**Arabidopsis thaliana OBL1, Triacylglycerol lipase OBL1 [F4JFU8]**

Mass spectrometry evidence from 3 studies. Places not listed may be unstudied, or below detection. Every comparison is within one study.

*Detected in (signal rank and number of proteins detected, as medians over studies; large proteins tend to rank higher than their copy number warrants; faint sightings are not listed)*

• seed | #920 of 7800 (1 study)
• dry seed | #1100 of 2800 (1 study)

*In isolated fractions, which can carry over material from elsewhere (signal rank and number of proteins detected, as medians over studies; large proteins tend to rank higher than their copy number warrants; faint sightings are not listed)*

• seed, monosomes | #470 of 6300 (1 study)
• seed, polysomes | #1000 of 5300 (1 study)

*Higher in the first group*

• Cvi-0 vs Col-0, imbibed seeds, monosomal fraction, in seeds of Arabidopsis thaliana accession Cvi-0 vs seeds of Arabidopsis thaliana accession Col-0: 2.7-fold (n=3)
• Cvi-0 vs Col-0, imbibed seeds, polysomal fraction, in seeds of Arabidopsis thaliana accession Cvi-0 vs seeds of Arabidopsis thaliana accession Col-0: 2-fold (n=3)